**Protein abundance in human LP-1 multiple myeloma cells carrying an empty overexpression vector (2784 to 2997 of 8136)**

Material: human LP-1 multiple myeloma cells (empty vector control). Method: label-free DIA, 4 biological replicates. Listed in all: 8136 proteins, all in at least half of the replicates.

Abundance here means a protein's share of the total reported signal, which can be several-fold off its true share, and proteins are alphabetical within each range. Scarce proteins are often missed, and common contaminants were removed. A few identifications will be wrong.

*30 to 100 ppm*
{"Gene name": "ACAD8", "Accession": "Q9UKU7", "Description": "Isobutyryl-CoA dehydrogenase, mitochondrial"}
{"Gene name": "ACO1", "Accession": "P21399", "Description": "Cytoplasmic aconitate hydratase"}
{"Gene name": "ACOX1", "Accession": "Q15067", "Description": "Peroxisomal acyl-coenzyme A oxidase 1"}
{"Gene name": "ACSS1", "Accession": "Q9NUB1", "Description": "Acetyl-coenzyme A synthetase 2-like, mitochondrial"}
{"Gene name": "AGL", "Accession": "P35573", "Description": "Glycogen debranching enzyme"}
{"Gene name": "ALDH1L2", "Accession": "Q3SY69", "Description": "Mitochondrial 10-formyltetrahydrofolate dehydrogenase"}
{"Gene name": "ALKBH5", "Accession": "Q6P6C2", "Description": "RNA demethylase ALKBH5"}
{"Gene name": "ARAF", "Accession": "P10398", "Description": "Serine/threonine-protein kinase A-Raf"}
{"Gene name": "ARFGEF1", "Accession": "Q9Y6D6", "Description": "Brefeldin A-inhibited guanine nucleotide-exchange protein 1"}
{"Gene name": "ARHGEF7", "Accession": "Q14155", "Description": "Rho guanine nucleotide exchange factor 7"}
{"Gene name": "ARID2", "Accession": "Q68CP9", "Description": "AT-rich interactive domain-containing protein 2"}
{"Gene name": "ARMT1", "Accession": "Q9H993", "Description": "Damage-control phosphatase ARMT1"}
{"Gene name": "ASS1", "Accession": "P00966", "Description": "Argininosuccinate synthase"}
{"Gene name": "ATP2A3", "Accession": "Q93084", "Description": "Sarcoplasmic/endoplasmic reticulum calcium ATPase 3"}
{"Gene name": "ATP6V1C1", "Accession": "P21283", "Description": "V-type proton ATPase subunit C 1"}
{"Gene name": "AVL9", "Accession": "Q8NBF6", "Description": "Late secretory pathway protein AVL9 homolog"}
{"Gene name": "BAZ1A", "Accession": "Q9NRL2", "Description": "Bromodomain adjacent to zinc finger domain protein 1A"}
{"Gene name": "BCL2", "Accession": "P10415", "Description": "Apoptosis regulator Bcl-2"}
{"Gene name": "C11orf68", "Accession": "Q9H3H3", "Description": "UPF0696 protein C11orf68"}
{"Gene name": "CA9", "Accession": "Q16790", "Description": "Carbonic anhydrase 9"}
{"Gene name": "CAMSAP3", "Accession": "Q9P1Y5", "Description": "Calmodulin-regulated spectrin-associated protein 3"}
{"Gene name": "CCDC18", "Accession": "Q5T9S5", "Description": "Coiled-coil domain-containing protein 18"}
{"Gene name": "CCDC25", "Accession": "Q86WR0", "Description": "Coiled-coil domain-containing protein 25"}
{"Gene name": "CCDC50", "Accession": "Q8IVM0", "Description": "Coiled-coil domain-containing protein 50"}
{"Gene name": "CCDC9", "Accession": "Q9Y3X0", "Description": "Coiled-coil domain-containing protein 9"}
{"Gene name": "CDCA2", "Accession": "Q69YH5", "Description": "Cell division cycle-associated protein 2"}
{"Gene name": "CDK9", "Accession": "P50750", "Description": "Cyclin-dependent kinase 9"}
{"Gene name": "CDKN2AIPNL", "Accession": "Q96HQ2", "Description": "CDKN2AIP N-terminal-like protein"}
{"Gene name": "CDYL", "Accession": "Q9Y232", "Description": "Chromodomain Y-like protein"}
{"Gene name": "CHCHD1", "Accession": "Q96BP2", "Description": "Small ribosomal subunit protein mS37"}
{"Gene name": "CHMP1A", "Accession": "Q9HD42", "Description": "Charged multivesicular body protein 1a"}
{"Gene name": "CIP2A", "Accession": "Q8TCG1", "Description": "Protein CIP2A"}
{"Gene name": "CKS1B", "Accession": "P61024", "Description": "Cyclin-dependent kinases regulatory subunit 1"}
{"Gene name": "CLASP1", "Accession": "Q7Z460", "Description": "CLIP-associating protein 1"}
{"Gene name": "CLASP2", "Accession": "O75122", "Description": "CLIP-associating protein 2"}
{"Gene name": "CLK2", "Accession": "P49760", "Description": "Dual specificity protein kinase CLK2"}
{"Gene name": "CNOT2", "Accession": "Q9NZN8", "Description": "CCR4-NOT transcription complex subunit 2"}
{"Gene name": "CNOT3", "Accession": "O75175", "Description": "CCR4-NOT transcription complex subunit 3"}
{"Gene name": "CRIP1", "Accession": "P50238", "Description": "Cysteine-rich protein 1"}
{"Gene name": "CRYBB1", "Accession": "P53674", "Description": "Beta-crystallin B1"}
{"Gene name": "CTSA", "Accession": "P10619", "Description": "Lysosomal protective protein"}
{"Gene name": "CUL2", "Accession": "Q13617", "Description": "Cullin-2"}
{"Gene name": "CUL4A", "Accession": "Q13619", "Description": "Cullin-4A"}
{"Gene name": "CWC27", "Accession": "Q6UX04", "Description": "Spliceosome-associated protein CWC27 homolog"}
{"Gene name": "CYBC1", "Accession": "Q9BQA9", "Description": "Cytochrome b-245 chaperone 1"}
{"Gene name": "CYTIP", "Accession": "O60759", "Description": "Cytohesin-interacting protein"}
{"Gene name": "DCP1A", "Accession": "Q9NPI6", "Description": "mRNA-decapping enzyme 1A"}
{"Gene name": "DCTN5", "Accession": "Q9BTE1", "Description": "Dynactin subunit 5"}
{"Gene name": "DCUN1D1", "Accession": "Q96GG9", "Description": "DCN1-like protein 1"}
{"Gene name": "DHX30", "Accession": "Q7L2E3", "Description": "ATP-dependent RNA helicase DHX30"}
{"Gene name": "DNAJC10", "Accession": "Q8IXB1", "Description": "DnaJ homolog subfamily C member 10"}
{"Gene name": "DOCK7", "Accession": "Q96N67", "Description": "Dedicator of cytokinesis protein 7"}
{"Gene name": "DPH2", "Accession": "Q9BQC3", "Description": "2-(3-amino-3-carboxypropyl)histidine synthase subunit 2"}
{"Gene name": "ECHDC1", "Accession": "Q9NTX5", "Description": "Ethylmalonyl-CoA decarboxylase"}
{"Gene name": "EDC3", "Accession": "Q96F86", "Description": "Enhancer of mRNA-decapping protein 3"}
{"Gene name": "EEA1", "Accession": "Q15075", "Description": "Early endosome antigen 1"}
{"Gene name": "EED", "Accession": "O75530", "Description": "Polycomb protein EED"}
{"Gene name": "EPN1", "Accession": "Q9Y6I3", "Description": "Epsin-1"}
{"Gene name": "EPS15", "Accession": "P42566", "Description": "Epidermal growth factor receptor substrate 15"}
{"Gene name": "ETFDH", "Accession": "Q16134", "Description": "Electron transfer flavoprotein-ubiquinone oxidoreductase, mitochondrial"}
{"Gene name": "EXOSC9", "Accession": "Q06265", "Description": "Exosome complex component RRP45"}
{"Gene name": "FADS2", "Accession": "O95864", "Description": "Acyl-CoA 6-desaturase"}
{"Gene name": "FADS3", "Accession": "Q9Y5Q0", "Description": "Fatty acid desaturase 3"}
{"Gene name": "FAHD1", "Accession": "Q6P587", "Description": "Oxaloacetate tautomerase FAHD1, mitochondrial"}
{"Gene name": "FAM3C", "Accession": "Q92520", "Description": "Protein FAM3C"}
{"Gene name": "FDX1", "Accession": "P10109", "Description": "Adrenodoxin, mitochondrial"}
{"Gene name": "FNBP4", "Accession": "Q8N3X1", "Description": "Formin-binding protein 4"}
{"Gene name": "GALNT2", "Accession": "Q10471", "Description": "Polypeptide N-acetylgalactosaminyltransferase 2"}
{"Gene name": "GAN", "Accession": "Q9H2C0", "Description": "Gigaxonin"}
{"Gene name": "GCSH", "Accession": "P23434", "Description": "Glycine cleavage system H protein, mitochondrial"}
{"Gene name": "GEMIN2", "Accession": "O14893", "Description": "Gem-associated protein 2"}
{"Gene name": "GEMIN6", "Accession": "Q8WXD5", "Description": "Gem-associated protein 6"}
{"Gene name": "GLYR1", "Accession": "Q49A26", "Description": "Cytokine-like nuclear factor N-PAC"}
{"Gene name": "GMEB2", "Accession": "Q9UKD1", "Description": "Glucocorticoid modulatory element-binding protein 2"}
{"Gene name": "GNG5", "Accession": "P63218", "Description": "Guanine nucleotide-binding protein G(I)/G(S)/G(O) subunit gamma-5"}
{"Gene name": "GNL2", "Accession": "Q13823", "Description": "Nucleolar GTP-binding protein 2"}
{"Gene name": "GOLGA4", "Accession": "Q13439", "Description": "Golgin subfamily A member 4"}
{"Gene name": "GOSR1", "Accession": "O95249", "Description": "Golgi SNAP receptor complex member 1"}
{"Gene name": "GPD1L", "Accession": "Q8N335", "Description": "Glycerol-3-phosphate dehydrogenase 1-like protein"}
{"Gene name": "GPX3", "Accession": "P22352", "Description": "Glutathione peroxidase 3"}
{"Gene name": "GSK3A", "Accession": "P49840", "Description": "Glycogen synthase kinase-3 alpha"}
{"Gene name": "GSK3B", "Accession": "P49841", "Description": "Glycogen synthase kinase-3 beta"}
{"Gene name": "GTF2A1", "Accession": "P52655", "Description": "Transcription initiation factor IIA subunit 1"}
{"Gene name": "GTF2B", "Accession": "Q00403", "Description": "Transcription initiation factor IIB"}
{"Gene name": "GTF3C2", "Accession": "Q8WUA4", "Description": "General transcription factor 3C polypeptide 2"}
{"Gene name": "GTF3C4", "Accession": "Q9UKN8", "Description": "General transcription factor 3C polypeptide 4"}
{"Gene name": "GTF3C5", "Accession": "Q9Y5Q8", "Description": "General transcription factor 3C polypeptide 5"}
{"Gene name": "GUSB", "Accession": "P08236", "Description": "Beta-glucuronidase"}
{"Gene name": "HARS2", "Accession": "P49590", "Description": "Histidine--tRNA ligase, mitochondrial"}
{"Gene name": "HDAC5", "Accession": "Q9UQL6", "Description": "Histone deacetylase 5"}
{"Gene name": "HDHD2", "Accession": "Q9H0R4", "Description": "Haloacid dehalogenase-like hydrolase domain-containing protein 2"}
{"Gene name": "HELLS", "Accession": "Q9NRZ9", "Description": "Lymphoid-specific helicase"}
{"Gene name": "HELZ", "Accession": "P42694", "Description": "Probable helicase with zinc finger domain"}
{"Gene name": "HLTF", "Accession": "Q14527", "Description": "Helicase-like transcription factor"}
{"Gene name": "HOMER1", "Accession": "Q86YM7", "Description": "Homer protein homolog 1"}
{"Gene name": "HSF1", "Accession": "Q00613", "Description": "Heat shock factor protein 1"}
{"Gene name": "HSP90AA4P", "Accession": "Q58FG1", "Description": "Putative heat shock protein HSP 90-alpha A4"}
{"Gene name": "ILKAP", "Accession": "Q9H0C8", "Description": "Integrin-linked kinase-associated serine/threonine phosphatase 2C"}
{"Gene name": "INCENP", "Accession": "Q9NQS7", "Description": "Inner centromere protein"}
{"Gene name": "IRF2BP1", "Accession": "Q8IU81", "Description": "Interferon regulatory factor 2-binding protein 1"}
{"Gene name": "ITPK1", "Accession": "Q13572", "Description": "Inositol-tetrakisphosphate 1-kinase"}
{"Gene name": "KIFC1", "Accession": "Q9BW19", "Description": "Kinesin-like protein KIFC1"}
{"Gene name": "KNL1", "Accession": "Q8NG31", "Description": "Outer kinetochore KNL1 complex subunit KNL1"}
{"Gene name": "LAMTOR4", "Accession": "Q0VGL1", "Description": "Ragulator complex protein LAMTOR4"}
{"Gene name": "LPCAT1", "Accession": "Q8NF37", "Description": "Lysophosphatidylcholine acyltransferase 1"}
{"Gene name": "LYAR", "Accession": "Q9NX58", "Description": "Cell growth-regulating nucleolar protein"}
{"Gene name": "MAD2L1", "Accession": "Q13257", "Description": "Mitotic spindle assembly checkpoint protein MAD2A"}
{"Gene name": "MAIP1", "Accession": "Q8WWC4", "Description": "m-AAA protease-interacting protein 1, mitochondrial"}
{"Gene name": "MCFD2", "Accession": "Q8NI22", "Description": "Multiple coagulation factor deficiency protein 2"}
{"Gene name": "ME1", "Accession": "P48163", "Description": "NADP-dependent malic enzyme"}
{"Gene name": "MED14", "Accession": "O60244", "Description": "Mediator of RNA polymerase II transcription subunit 14"}
{"Gene name": "MED29", "Accession": "Q9NX70", "Description": "Mediator of RNA polymerase II transcription subunit 29"}
{"Gene name": "MED8", "Accession": "Q96G25", "Description": "Mediator of RNA polymerase II transcription subunit 8"}
{"Gene name": "MEN1", "Accession": "O00255", "Description": "Menin"}
{"Gene name": "METTL3", "Accession": "Q86U44", "Description": "N(6)-adenosine-methyltransferase catalytic subunit METTL3"}
{"Gene name": "MOB4", "Accession": "Q9Y3A3", "Description": "MOB-like protein phocein"}
{"Gene name": "MPHOSPH8", "Accession": "Q99549", "Description": "M-phase phosphoprotein 8"}
{"Gene name": "MRPL10", "Accession": "Q7Z7H8", "Description": "Large ribosomal subunit protein uL10m"}
{"Gene name": "MRPL16", "Accession": "Q9NX20", "Description": "Large ribosomal subunit protein uL16m"}
{"Gene name": "MRPL39", "Accession": "Q9NYK5", "Description": "Large ribosomal subunit protein mL39"}
{"Gene name": "MRPS10", "Accession": "P82664", "Description": "Small ribosomal subunit protein uS10m"}
{"Gene name": "MRPS14", "Accession": "O60783", "Description": "Small ribosomal subunit protein uS14m"}
{"Gene name": "MRPS17", "Accession": "Q9Y2R5", "Description": "Small ribosomal subunit protein uS17m"}
{"Gene name": "MRPS18B", "Accession": "Q9Y676", "Description": "Small ribosomal subunit protein mS40"}
{"Gene name": "MRPS33", "Accession": "Q9Y291", "Description": "Small ribosomal subunit protein mS33"}
{"Gene name": "MTHFSD", "Accession": "Q2M296", "Description": "Methenyltetrahydrofolate synthase domain-containing protein"}
{"Gene name": "MTX2", "Accession": "O75431", "Description": "Metaxin-2"}
{"Gene name": "NAA25", "Accession": "Q14CX7", "Description": "N-alpha-acetyltransferase 25, NatB auxiliary subunit"}
{"Gene name": "NCAPG", "Accession": "Q9BPX3", "Description": "Condensin complex subunit 3"}
{"Gene name": "NCAPH", "Accession": "Q15003", "Description": "Condensin complex subunit 2"}
{"Gene name": "NCK1", "Accession": "P16333", "Description": "SH2/SH3 adapter protein NCK1"}
{"Gene name": "NCLN", "Accession": "Q969V3", "Description": "BOS complex subunit NCLN"}
{"Gene name": "NCOR1", "Accession": "O75376", "Description": "Nuclear receptor corepressor 1"}
{"Gene name": "NCOR2", "Accession": "Q9Y618", "Description": "Nuclear receptor corepressor 2"}
{"Gene name": "NDUFB4", "Accession": "O95168", "Description": "NADH dehydrogenase [ubiquinone] 1 beta subcomplex subunit 4"}
{"Gene name": "NELFCD", "Accession": "Q8IXH7", "Description": "Negative elongation factor C/D"}
{"Gene name": "NFATC2", "Accession": "Q13469", "Description": "Nuclear factor of activated T-cells, cytoplasmic 2"}
{"Gene name": "NFS1", "Accession": "Q9Y697", "Description": "Cysteine desulfurase"}
{"Gene name": "NIFK", "Accession": "Q9BYG3", "Description": "MKI67 FHA domain-interacting nucleolar phosphoprotein"}
{"Gene name": "NME3", "Accession": "Q13232", "Description": "Nucleoside diphosphate kinase 3"}
{"Gene name": "NT5C3A", "Accession": "Q9H0P0", "Description": "Cytosolic 5'-nucleotidase 3A"}
{"Gene name": "NTPCR", "Accession": "Q9BSD7", "Description": "Cancer-related nucleoside-triphosphatase"}
{"Gene name": "NUCB2", "Accession": "P80303", "Description": "Nucleobindin-2"}
{"Gene name": "NUDCD2", "Accession": "Q8WVJ2", "Description": "NudC domain-containing protein 2"}
{"Gene name": "NUDT2", "Accession": "P50583", "Description": "Bis(5'-nucleosyl)-tetraphosphatase [asymmetrical]"}
{"Gene name": "NUP188", "Accession": "Q5SRE5", "Description": "Nucleoporin NUP188"}
{"Gene name": "PAXBP1", "Accession": "Q9Y5B6", "Description": "PAX3- and PAX7-binding protein 1"}
{"Gene name": "PDCL3", "Accession": "Q9H2J4", "Description": "Phosducin-like protein 3"}
{"Gene name": "PDE3B", "Accession": "Q13370", "Description": "cGMP-inhibited 3',5'-cyclic phosphodiesterase 3B"}
{"Gene name": "PDK3", "Accession": "Q15120", "Description": "[Pyruvate dehydrogenase (acetyl-transferring)] kinase isozyme 3, mitochondrial"}
{"Gene name": "PDLIM7", "Accession": "Q9NR12", "Description": "PDZ and LIM domain protein 7"}
{"Gene name": "PEA15", "Accession": "Q15121", "Description": "Astrocytic phosphoprotein PEA-15"}
{"Gene name": "PGM3", "Accession": "O95394", "Description": "Phosphoacetylglucosamine mutase"}
{"Gene name": "PIGK", "Accession": "Q92643", "Description": "GPI-anchor transamidase"}
{"Gene name": "PITPNA", "Accession": "Q00169", "Description": "Phosphatidylinositol transfer protein alpha isoform"}
{"Gene name": "PNISR", "Accession": "Q8TF01", "Description": "Arginine/serine-rich protein PNISR"}
{"Gene name": "POLR3C", "Accession": "Q9BUI4", "Description": "DNA-directed RNA polymerase III subunit RPC3"}
{"Gene name": "POLR3D", "Accession": "P05423", "Description": "DNA-directed RNA polymerase III subunit RPC4"}
{"Gene name": "POLR3F", "Accession": "Q9H1D9", "Description": "DNA-directed RNA polymerase III subunit RPC6"}
{"Gene name": "PPOX", "Accession": "P50336", "Description": "Protoporphyrinogen oxidase"}
{"Gene name": "PPP1R3D", "Accession": "O95685", "Description": "Protein phosphatase 1 regulatory subunit 3D"}
{"Gene name": "PPP1R9B", "Accession": "Q96SB3", "Description": "Neurabin-2"}
{"Gene name": "PRCC", "Accession": "Q92733", "Description": "Proline-rich protein PRCC"}
{"Gene name": "PRKCH", "Accession": "P24723", "Description": "Protein kinase C eta type"}
{"Gene name": "PSME4", "Accession": "Q14997", "Description": "Proteasome activator complex subunit 4"}
{"Gene name": "PTPN2", "Accession": "P17706", "Description": "Tyrosine-protein phosphatase non-receptor type 2"}
{"Gene name": "PTPRZ1", "Accession": "P23471", "Description": "Receptor-type tyrosine-protein phosphatase zeta"}
{"Gene name": "PYM1", "Accession": "Q9BRP8", "Description": "Partner of Y14 and mago"}
{"Gene name": "RAB21", "Accession": "Q9UL25", "Description": "Ras-related protein Rab-21"}
{"Gene name": "RASSF5", "Accession": "Q8WWW0", "Description": "Ras association domain-containing protein 5"}
{"Gene name": "RBBP6", "Accession": "Q7Z6E9", "Description": "E3 ubiquitin-protein ligase RBBP6"}
{"Gene name": "RBM23", "Accession": "Q86U06", "Description": "Probable RNA-binding protein 23"}
{"Gene name": "RIF1", "Accession": "Q5UIP0", "Description": "Telomere-associated protein RIF1"}
{"Gene name": "RNASEH2B", "Accession": "Q5TBB1", "Description": "Ribonuclease H2 subunit B"}
{"Gene name": "RNF40", "Accession": "O75150", "Description": "E3 ubiquitin-protein ligase BRE1B"}
{"Gene name": "RPL7L1", "Accession": "Q6DKI1", "Description": "Ribosomal protein uL30-like"}
{"Gene name": "RPS6KB1", "Accession": "P23443", "Description": "Ribosomal protein S6 kinase beta-1"}
{"Gene name": "RSBN1", "Accession": "Q5VWQ0", "Description": "Lysine-specific demethylase 9"}
{"Gene name": "RUFY1", "Accession": "Q96T51", "Description": "RUN and FYVE domain-containing protein 1"}
{"Gene name": "SACS", "Accession": "Q9NZJ4", "Description": "Sacsin"}
{"Gene name": "SCAF1", "Accession": "Q9H7N4", "Description": "Splicing factor, arginine/serine-rich 19"}
{"Gene name": "SEH1L", "Accession": "Q96EE3", "Description": "Nucleoporin SEH1"}
{"Gene name": "SIRT5", "Accession": "Q9NXA8", "Description": "NAD-dependent protein deacylase sirtuin-5, mitochondrial"}
{"Gene name": "SLCO4A1", "Accession": "Q96BD0", "Description": "Solute carrier organic anion transporter family member 4A1"}
{"Gene name": "SNX1", "Accession": "Q13596", "Description": "Sorting nexin-1"}
{"Gene name": "SPAG9", "Accession": "O60271", "Description": "C-Jun-amino-terminal kinase-interacting protein 4"}
{"Gene name": "SSU72", "Accession": "Q9NP77", "Description": "RNA polymerase II subunit A C-terminal domain phosphatase SSU72"}
{"Gene name": "ST3GAL1", "Accession": "Q11201", "Description": "CMP-N-acetylneuraminate-beta-galactosamide-alpha-2,3-sialyltransferase 1"}
{"Gene name": "STAMBP", "Accession": "O95630", "Description": "STAM-binding protein"}
{"Gene name": "SURF6", "Accession": "O75683", "Description": "Surfeit locus protein 6"}
{"Gene name": "SUZ12", "Accession": "Q15022", "Description": "Polycomb protein SUZ12"}
{"Gene name": "TESC", "Accession": "Q96BS2", "Description": "Calcineurin B homologous protein 3"}
{"Gene name": "TMEM70", "Accession": "Q9BUB7", "Description": "Transmembrane protein 70, mitochondrial"}
{"Gene name": "TMF1", "Accession": "P82094", "Description": "TATA element modulatory factor"}
{"Gene name": "TOPBP1", "Accession": "Q92547", "Description": "DNA topoisomerase 2-binding protein 1"}
{"Gene name": "TRIM24", "Accession": "O15164", "Description": "Transcription intermediary factor 1-alpha"}
{"Gene name": "TRIM33", "Accession": "Q9UPN9", "Description": "E3 ubiquitin-protein ligase TRIM33"}
{"Gene name": "TRRAP", "Accession": "Q9Y4A5", "Description": "Transformation/transcription domain-associated protein"}
{"Gene name": "TSPY9/TSPY3/TSPY4/…", "Accession": "A0A494C1R9", "Description": "Testis-specific Y-encoded protein 9"}
{"Gene name": "TSPYL1", "Accession": "Q9H0U9", "Description": "Testis-specific Y-encoded-like protein 1"}
{"Gene name": "UBR2", "Accession": "Q8IWV8", "Description": "E3 ubiquitin-protein ligase UBR2"}
{"Gene name": "URB2", "Accession": "Q14146", "Description": "Unhealthy ribosome biogenesis protein 2 homolog"}
{"Gene name": "URI1", "Accession": "O94763", "Description": "Unconventional prefoldin RPB5 interactor 1"}
{"Gene name": "VAC14", "Accession": "Q08AM6", "Description": "Protein VAC14 homolog"}
{"Gene name": "VAMP8", "Accession": "Q9BV40", "Description": "Vesicle-associated membrane protein 8"}
{"Gene name": "VPS37A", "Accession": "Q8NEZ2", "Description": "Vacuolar protein sorting-associated protein 37A"}
{"Gene name": "WDR3", "Accession": "Q9UNX4", "Description": "WD repeat-containing protein 3"}
{"Gene name": "XPO4", "Accession": "Q9C0E2", "Description": "Exportin-4"}
{"Gene name": "YARS2", "Accession": "Q9Y2Z4", "Description": "Tyrosine--tRNA ligase, mitochondrial"}
{"Gene name": "YIPF4", "Accession": "Q9BSR8", "Description": "Protein YIPF4"}
{"Gene name": "ZC3H13", "Accession": "Q5T200", "Description": "Zinc finger CCCH domain-containing protein 13"}
{"Gene name": "ZNF217", "Accession": "O75362", "Description": "Zinc finger protein 217"}
{"Gene name": "ZNF598", "Accession": "Q86UK7", "Description": "E3 ubiquitin-protein ligase ZNF598"}
{"Gene name": "ZSCAN5A", "Accession": "Q9BUG6", "Description": "Zinc finger and SCAN domain-containing protein 5A"}